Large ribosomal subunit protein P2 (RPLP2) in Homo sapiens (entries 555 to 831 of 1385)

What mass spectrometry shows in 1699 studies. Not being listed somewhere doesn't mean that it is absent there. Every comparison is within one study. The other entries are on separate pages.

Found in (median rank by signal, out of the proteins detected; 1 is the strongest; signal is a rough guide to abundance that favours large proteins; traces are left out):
• iPSC-derived neural cells	#580 of 8300 (1 study)
• iPSC-derived skeletal muscle cells	#220 of 1200 (1 study)
• induced neurons	#490 of 5900 (5 studies, 160 to 760)
• bone marrow-derived mesenchymal stromal cells	#160 of 650 (1 study)
• skeletal muscle fibers	#300 of 2200 (7 studies, 220 to 590)
• intestinal organoids	#220 of 1200 (2 studies, 120 to 330)
• prostate	#330 of 2500 (5 studies, 150 to 490)
• visceral adipose tissue	#310 of 2300 (3 studies, 290 to 570)
• bone marrow plasma cells	#460 of 4900 (2 studies, 61 to 860)
• IGROV1 cells	#470 of 5200 (1 study)
• skin-derived mast cells	#420 of 4100 (1 study)
• occipital cortex	#410 of 3800 (1 study)
• medulla-derived Silk-Ovarioids	#160 of 580 (1 study)
• air-liquid interface bronchial epithelial cultures (Homo sapiens with Rhinovirus C)	#290 of 1900 (1 study)
• choroid plexus organoids	#530 of 6300 (1 study)
• differentiated SH-SY5Y cells	#240 of 1300 (1 study)
• brainstem organoids	#370 of 3000 (1 study)
• OVSAHO cells	#480 of 5000 (1 study)
• parietal cortex	#420 of 3700 (1 study)
• OE19 cells	#390 of 3200 (1 study)
• primary hepatocytes	#480 of 4900 (3 studies, 200 to 1300)
• BT-474 cells	#530 of 5800 (4 studies, 67 to 1500)
• colon	#410 of 3500 (8 studies, middle half 230 to 570)
• liver	#480 of 4700 (21 studies, middle half 240 to 950)
• vagina (microbial community with Homo sapiens)	#160 of 520 (1 study)
• medulloblastoma tumor	#640 of 8300 (1 study)
• NALM-6 cells	#630 of 8100 (1 study)
• esophagus	#410 of 3400 (5 studies, 220 to 690)
• dental pulp	#210 of 870 (1 study)
• ileal surface epithelium	#230 of 1100 (1 study)
• rectal cancer	#450 of 4000 (1 study)
• seminal vesicle	#300 of 1800 (1 study)
• honeycomb cyst airway	#420 of 3500 (1 study)
• limbal epithelial stem cells	#460 of 4100 (1 study)
• NUGC-4 cells	#340 of 2300 (1 study)
• metastatic pancreatic ductal adenocarcinoma tumor	#600 of 7000 (1 study)
• cortex-derived Silk-Ovarioids	#170 of 580 (1 study)
• temporal lobe	#440 of 3800 (1 study)
• MOLT-4 cells	#540 of 5600 (2 studies, 190 to 890)
• ocular surface	#290 of 1600 (1 study)
• LX-2 cells	#620 of 7300 (2 studies, 230 to 1000)
• NCI-H292 cells	#330 of 2000 (1 study)
• SNU-475 cells	#230 of 1000 (1 study)
• SW480 and SW620 cells	#440 of 3700 (1 study)
• CaOV3 cells	#520 of 5000 (1 study)
• NCI-H929 cells	#680 of 8500 (1 study)
• chorionic villus	#190 of 680 (1 study)
• astrocytes	#470 of 4000 (3 studies, 140 to 1300)
• TIG-3 cells	#610 of 6700 (1 study)
• NCM460 cells	#270 of 1300 (1 study)
• left ventricle	#530 of 5000 (5 studies, 300 to 1100)
• heart	#400 of 2800 (5 studies, 330 to 1800)
• medulla oblongata	#410 of 2900 (1 study)
• acute myeloid leukemia cells	#500 of 4300 (1 study)
• HFFF-TERT fibroblasts (Homo sapiens with Vaccinia virus)	#630 of 6900 (2 studies, 520 to 740)
• muscle-tendon tissue	#420 of 3000 (1 study)
• T2 cells	#520 of 4700 (1 study)
• sperm	#440 of 3300 (8 studies, middle half 300 to 560)
• OCI-Ly1 cells	#680 of 7900 (1 study)
• mature scar	#290 of 1400 (1 study)
• fibroblastic foci	#340 of 2000 (2 studies, 290 to 390)
• DU145 cells	#610 of 6200 (2 studies, 72 to 1100)
• JJN-3 cells	#710 of 8400 (1 study)
• liver microtissues	#280 of 1300 (1 study)
• adrenal medulla	#380 of 2400 (1 study)
• breast	#370 of 2300 (6 studies, 220 to 1300)
• A549 cells (Homo sapiens with Human adenovirus C serotype 5)	#590 of 5600 (1 study)
• subcutaneous adipose tissue	#440 of 3100 (4 studies, 320 to 800)
• LS174T cells	#550 of 4700 (2 studies, 80 to 1000)
• pancreatic neuroendocrine neoplasm	#670 of 7000 (1 study)
• KURAMOCHI cells	#580 of 5100 (1 study)
• left atrium	#590 of 5300 (1 study)
• naive B cells	#470 of 3300 (2 studies, 180 to 760)
• interventricular septum	#600 of 5400 (1 study)
• HFFF-TERT fibroblasts	#680 of 6900 (2 studies, 520 to 840)
• urinary bladder	#460 of 3100 (2 studies, 160 to 750)
• cytotrophoblast progenitor cells	#450 of 2900 (1 study)
• epidermal keratinocytes	#450 of 2900 (3 studies, 120 to 1100)
• NB1 cells	#760 of 8300 (2 studies, 78 to 1400)
• iPS cells	#480 of 3400 (5 studies, 27 to 800)
• urothelial tumor cells	#510 of 3700 (1 study)
• internal thoracic artery endothelial cells	#460 of 3000 (1 study)
• right atrial appendage	#530 of 3900 (1 study)
• vestibular schwannoma	#200 of 530 (1 study)
• inner limiting membrane	#220 of 670 (1 study)
• exocrine pancreas parenchyma	#420 of 2500 (1 study)
• iPSC-derived endothelial cells	#700 of 6700 (1 study)
• cancer-associated fibroblasts	#700 of 6700 (2 studies, 140 to 1300)
• thyroid	#390 of 2000 (2 studies, 210 to 580)
• breast lobules	#260 of 900 (1 study)
• hippocampus	#560 of 4100 (3 studies, 290 to 1500)
• motor cortex	#480 of 3000 (1 study)
• lung alveoli	#360 of 1700 (1 study)
• urothelial tumoroids	#550 of 3800 (1 study)
• lymph node	#400 of 2000 (1 study)
• iPSC-derived astrocytes	#740 of 6800 (4 studies, 490 to 1200)
• pancreatic β-like cell spheroids	#440 of 2400 (1 study)
• intestine	#440 of 2400 (2 studies, 48 to 830)
• ascending colon	#430 of 2300 (1 study)
• type 2 skeletal muscle fibers	#390 of 1900 (1 study)
• MRC-5 cells (Homo sapiens with Simian adenovirus Y25 with Severe acute respiratory syndrome coronavirus 2)	#700 of 5900 (1 study)
• 3D intestinal model	#300 of 1100 (1 study)
• GSC456 glioblastoma stem cells	#760 of 7000 (1 study)
• Hs 578T cells	#690 of 5600 (2 studies, 260 to 1100)
• coronary artery	#270 of 880 (1 study)
• HFFF-TERT fibroblasts (Homo sapiens with Human betaherpesvirus 5)	#770 of 7000 (2 studies, 600 to 940)
• uterosacral ligament	#270 of 870 (1 study)
• Huh1 cells	#710 of 5900 (2 studies, 75 to 1300)
• femoral artery	#560 of 3600 (1 study)
• intracellular in epithelial cells (Pseudomonas aeruginosa with Homo sapiens)	#600 of 4200 (1 study)
• proximal tubular epithelial cells	#740 of 6400 (1 study)
• myospheres	#460 of 2500 (1 study)
• stem cell-derived cardiomyocyte aggregates	#590 of 4000 (1 study)
• bronchoalveolar lavage fluid (Homo sapiens with Severe acute respiratory syndrome coronavirus 2)	#250 of 720 (1 study)
• infrarenal aorta	#460 of 2300 (1 study)
• thrombus	#450 of 2300 (1 study)
• tear fluid	#520 of 3000 (5 studies, 300 to 820)
• ovarian carcinoma	#630 of 4400 (1 study)
• substantia nigra	#660 of 4800 (3 studies, 450 to 1900)
• peripheral nerve	#200 of 450 (1 study)
• differentiated neural progenitor cells	#740 of 5900 (1 study)
• iris	#510 of 2800 (1 study)
• articular cartilage	#600 of 3800 (2 studies, 170 to 1000)
• NCI-H1568 cells	#820 of 7200 (1 study)
• Tig120 fibroblasts	#570 of 3500 (1 study)
• H292 cells	#400 of 1700 (1 study)
• valve interstitial cells	#850 of 7600 (1 study)
• SEM cells	#880 of 8100 (1 study)
• skeletal muscle	#460 of 2100 (16 studies, middle half 360 to 940)
• KM12C cells	#810 of 6800 (1 study)
• dorsolateral prefrontal cortex	#530 of 2800 (1 study)
• UM-UC-3 cells	#640 of 4100 (2 studies, 200 to 1100)
• MO3.13 cells	#440 of 2000 (3 studies, 160 to 2200)
• A549-hACE2 cells (Homo sapiens with Severe acute respiratory syndrome coronavirus 2)	#820 of 6700 (1 study)
• nasal epithelium ALI culture (Homo sapiens with Severe acute respiratory syndrome coronavirus 2)	#660 of 4300 (1 study)
• type 1 skeletal muscle fibers	#430 of 1900 (1 study)
• outer annulus fibrosus	#400 of 1500 (1 study)
• hair shaft	#210 of 440 (2 studies, 140 to 290)
• carotid artery	#480 of 2200 (1 study)
• glomeruli	#640 of 3800 (2 studies, 590 to 700)
• lymphoblastoid cells	#620 of 3600 (2 studies, 410 to 840)
• neutrophils	#560 of 2900 (5 studies, 160 to 1500)
• HCCLM3 cells	#800 of 5800 (1 study)
• RMG-1 cells	#530 of 2500 (1 study)
• retinal pigment epithelium	#890 of 7100 (1 study)
• A549-hACE2 cells	#860 of 6700 (1 study)
• NCI-H838 cells	#600 of 3100 (1 study)
• gingival epithelial cells	#360 of 1100 (1 study)
• KM12SM cells	#870 of 6700 (1 study)
• carotid atherosclerotic plaque	#590 of 3000 (2 studies, 430 to 750)
• heart left ventricle	#600 of 3100 (5 studies, 400 to 980)
• metastatic tumor	#490 of 2100 (1 study)
• aortic valve	#670 of 3800 (1 study)
• kidney cortex	#600 of 3100 (3 studies, 230 to 1700)
• MSTO-211H spheroids	#210 of 360 (1 study)
• amygdala	#450 of 1700 (1 study)
• vertebral bone	#200 of 360 (1 study)
• CHLA-266 cells	#570 of 2700 (1 study)
• mesenchymal stem cells	#760 of 4800 (4 studies, 160 to 1800)
• pericytes	#880 of 6500 (1 study)
• A673 cells	#840 of 5900 (2 studies, 780 to 910)
• iPSC-derived astrocytes (Homo sapiens with JC polyomavirus)	#960 of 7600 (1 study)
• SU-DIPGXIII cells	#560 of 2600 (1 study)
• nasal epithelium ALI culture	#720 of 4300 (1 study)
• sputum	#480 of 1800 (3 studies, 420 to 1000)
• trophectoderm-like cells	#1000 of 8600 (1 study)
• cultured adipocytes	#880 of 6000 (1 study)
• cortical organoids	#790 of 4800 (5 studies, 88 to 1600)
• ChiPS4 cells	#710 of 3900 (1 study)
• frontal cortex	#680 of 3500 (6 studies, 460 to 2100)
• HFFF-TERT fibroblasts (Homo sapiens with human cytomegalovirus)	#870 of 5800 (1 study)
• brain organoids (Homo sapiens with Oropouche virus)	#830 of 5200 (1 study)
• skull	#760 of 4200 (2 studies, 300 to 1200)
• sonicate fluid	#510 of 1900 (2 studies, 490 to 520)
• testis	#730 of 3900 (2 studies, 480 to 990)
• vitreous humor	#280 of 560 (1 study)
• breast milk	#260 of 460 (1 study)
• tubulointerstitium	#440 of 1300 (1 study)
• small airway	#620 of 2600 (1 study)
• urothelial cells	#1100 of 7500 (1 study)
• monocytes	#660 of 2900 (4 studies, 120 to 1700)
• sweat	#370 of 920 (2 studies, 360 to 380)
• SiHa cells	#470 of 1400 (1 study)
• meningioma	#400 of 1100 (3 studies, 140 to 700)
• MUTZ-3 cells	#800 of 4200 (1 study)
• fibroblasts (Homo sapiens with Human betaherpesvirus 5)	#1000 of 6900 (1 study)
• placenta barrier model	#1000 of 7000 (1 study)
• umbilical artery	#280 of 500 (1 study)
• RT-112 cells	#640 of 2600 (2 studies, 210 to 1100)
• urothelial cells (Homo sapiens with BK polyomavirus)	#1100 of 7500 (1 study)
• right atrium	#930 of 5200 (2 studies, 530 to 1300)
• SNU-387 cells	#1000 of 6300 (2 studies, 32 to 2000)
• PC-3 and PC-3M cells	#660 of 2600 (1 study)
• iPSC-derived microglia	#880 of 4800 (4 studies, 140 to 1400)
• skeletal muscle organoids	#390 of 920 (1 study)
• 3D intestinal model (Homo sapiens with Entamoeba histolytica)	#450 of 1200 (1 study)
• C-28/I2 cells	#800 of 3800 (1 study)
• brain	#860 of 4500 (4 studies, 450 to 1700)
• iPSC-derived neurons	#1100 of 6800 (6 studies, 17 to 3200)
• OKF6/TERT1 cells	#830 of 4100 (1 study)
• astrocytes (Homo sapiens with Severe acute respiratory syndrome coronavirus 2)	#970 of 5600 (1 study)
• endothelial cells	#860 of 4300 (1 study)
• OECM-1 cells	#1100 of 6700 (1 study)
• pericytes (Homo sapiens with Severe acute respiratory syndrome coronavirus 2)	#1100 of 6500 (1 study)
• T cells	#800 of 3700 (7 studies, 88 to 1500)
• kidney tubulointerstitium	#1100 of 6800 (1 study)
• LM2 cells	#1100 of 7400 (1 study)
• kidney	#750 of 3100 (8 studies, middle half 420 to 900)
• medial ganglionic eminence	#370 of 760 (1 study)
• NCH82 cells	#690 of 2600 (1 study)
• glomerulus	#580 of 1800 (4 studies, 280 to 1200)
• pericytes (Homo sapiens with Human immunodeficiency virus 1 with Severe acute respiratory syndrome coronavirus 2)	#1100 of 6500 (1 study)
• THP-1 macrophages (Homo sapiens with Vaccinia virus)	#1200 of 7200 (1 study)
• sensorimotor cortex	#780 of 3200 (1 study)
• nasal mucosa	#690 of 2400 (2 studies, 130 to 1200)
• mitral valve	#610 of 1900 (2 studies, 520 to 700)
• middle temporal gyrus	#800 of 3200 (1 study)
• nucleus pulposus	#410 of 830 (1 study)
• cervical squamous cell carcinoma cells	#1100 of 6300 (1 study)
• iPSC-derived cortical neurons	#1100 of 5500 (2 studies, 140 to 2000)
• lateral ganglionic eminence	#400 of 770 (1 study)
• soleus muscle	#980 of 4700 (2 studies, 440 to 1500)
• mesangial cells	#1200 of 6800 (1 study)
• BT12 cells	#710 of 2400 (1 study)
• craniopharyngioma	#880 of 3600 (1 study)
• fibroblasts (Homo sapiens with Murine respirovirus)	#1300 of 7300 (1 study)
• epithelium overlying fibroblastic foci	#740 of 2500 (1 study)
• retina	#940 of 4100 (2 studies, 330 to 1600)
• oocytes	#650 of 1900 (1 study)
• cerebral cortex	#1000 of 4600 (6 studies, 460 to 2100)
• premotor cortex	#900 of 3700 (1 study)
• semen	#530 of 1300 (2 studies, 440 to 620)
• adipocytes	#910 of 3700 (2 studies, 710 to 1100)
• LN-229 cells	#660 of 2000 (2 studies, 420 to 910)
• tumor	#1200 of 6200 (1 study)
• myocardium	#800 of 2800 (1 study)
• NP/inner annulus fibrosus	#470 of 990 (1 study)
• cardiac fibroblasts	#850 of 3200 (2 studies, 630 to 1100)
• embryoid bodies	#1300 of 7200 (1 study)
• UPMD2 cells	#860 of 3200 (1 study)
• skin dermal-epidermal junction	#470 of 920 (1 study)
• BT-549 cells	#1200 of 5900 (4 studies, 110 to 1400)
• striatum	#450 of 840 (1 study)
• blood neutrophils	#980 of 3900 (8 studies, middle half 370 to 1400)
• B cells	#840 of 2900 (3 studies, 110 to 3900)
• temporal artery	#1000 of 4200 (1 study)
• cerebellar cortex	#530 of 1100 (2 studies, 510 to 560)
• 1411H cells	#720 of 2100 (1 study)
• lung airway cells	#610 of 1500 (1 study)
• left atrial appendage	#750 of 2200 (1 study)
• MFM223 and MDA-MB-231 cells	#1300 of 6900 (1 study)
• HEK293T cells (Homo sapiens with Human immunodeficiency virus 1)	#480 of 890 (1 study)
• dorsal subventricular zone	#460 of 770 (1 study)
• tear fluid and conjunctival cells	#550 of 1100 (1 study)
• Hep3B2.1-7 cells	#1300 of 6600 (1 study)
• UPMM3 cells	#950 of 3200 (1 study)
• gingival crevicular fluid	#500 of 880 (1 study)
• renal proximal tubular epithelial cells (Homo sapiens with BK polyomavirus)	#1500 of 7500 (1 study)
• intermediate monocytes	#1100 of 4100 (1 study)
• HFFF2 cells (Homo sapiens with Human betaherpesvirus 5)	#1400 of 6800 (1 study)
• renal proximal tubular epithelial cells	#1500 of 7500 (1 study)
• mural thrombus	#720 of 1700 (1 study)
• pancreatic stroma	#780 of 2000 (1 study)
• red blood cells	#490 of 800 (2 studies, 480 to 500)
• olfactory mucosa	#1000 of 3300 (1 study)
• inner annulus fibrosus	#550 of 970 (1 study)
• synovial membrane	#1500 of 7000 (1 study)
• cerebellum	#1100 of 3500 (4 studies, 640 to 1500)
• UPMM2 cells	#980 of 3000 (1 study)
• pelvis bone marrow	#1300 of 5500 (1 study)
• HCA2 fibroblasts	#800 of 2000 (1 study)
• 92-1 cells	#980 of 2900 (1 study)
• nasal secretions	#670 of 1400 (1 study)
• trigeminal ganglion	#870 of 2300 (1 study)
• astrocytes (Homo sapiens with Human immunodeficiency virus 1 with Severe acute respiratory syndrome coronavirus 2)	#1400 of 5600 (1 study)
• SNU-423 cells	#1500 of 6600 (1 study)
• subplate	#540 of 830 (1 study)